## PAE3 Pectin acetylesterase 3 in Arabidopsis thaliana [O80731]

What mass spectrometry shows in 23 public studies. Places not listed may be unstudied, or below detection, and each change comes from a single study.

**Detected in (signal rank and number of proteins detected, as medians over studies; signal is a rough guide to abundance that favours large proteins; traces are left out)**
  seed  rank 2100 of 7800 (1 study)
  cell suspension culture  rank 1700 of 4800 (1 study)
  rosette  rank 1200 of 2500 (1 study)
  leaf epidermis  rank 1800 of 3700 (1 study)
  seedling  rank 2300 of 5400 (9 studies, middle half 1700 to 2900)
  dry seed  rank 1900 of 2800 (1 study)
  whole plant  rank 3300 of 6500 (3 studies, 2500 to 3400)
  leaf epidermis (Arabidopsis thaliana with Fusarium graminearum)  rank 2500 of 3600 (1 study)
  shoot  rank 4100 of 6100 (2 studies, 3900 to 4200)

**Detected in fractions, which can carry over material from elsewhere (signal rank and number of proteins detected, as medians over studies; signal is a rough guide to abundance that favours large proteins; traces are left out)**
  leaf, apoplastic fluid  rank 43 of 1300 (1 study)
  leaf apoplast, apoplastic fluid (Arabidopsis thaliana with Albugo candida)  rank 170 of 2000 (1 study)
  leaf apoplast, apoplastic fluid (Arabidopsis thaliana with Albugo laibachii)  rank 210 of 2000 (1 study)
  leaf apoplast, apoplastic fluid  rank 180 of 1400 (2 studies, 110 to 250)
  rosette, apoplast  rank 170 of 780 (1 study)
  seed, polysomes  rank 1500 of 6400 (1 study)
  seed, monosomes  rank 1800 of 6300 (1 study)

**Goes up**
  YFP-AFP2 overexpression vs dwa1 dwa2 double mutant, both in dwa1 dwa2 background, in dry seeds of Arabidopsis thaliana: 1.9-fold (n=3)
  nitrogen starvation vs control with nitrogen, in Arabidopsis thaliana Col-0 plants: 2.6-fold (n=4)
  nitrogen starvation vs control with nitrogen, in atg5 knockout, in Arabidopsis thaliana plants: 2.9-fold (n=4)

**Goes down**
  Cvi-0 vs Col-0, imbibed seeds, monosomal fraction, in seeds of Arabidopsis thaliana accession Cvi-0 vs seeds of Arabidopsis thaliana accession Col-0: 3-fold (n=3)
  Cvi-0 vs Col-0, imbibed seeds, polysomal fraction, in seeds of Arabidopsis thaliana accession Cvi-0 vs seeds of Arabidopsis thaliana accession Col-0: 5.9-fold (n=3)
  carbon starvation vs control with carbon, in atg5 knockout, in Arabidopsis thaliana plants: 2.8-fold (n=4)
  carbon starvation vs control with carbon, in atg7 knockout, in Arabidopsis thaliana plants: 2.4-fold (n=4)
  carbon starvation vs control with carbon, in atg8 nine-gene mutant, in Arabidopsis thaliana plants: 2.7-fold (n=4)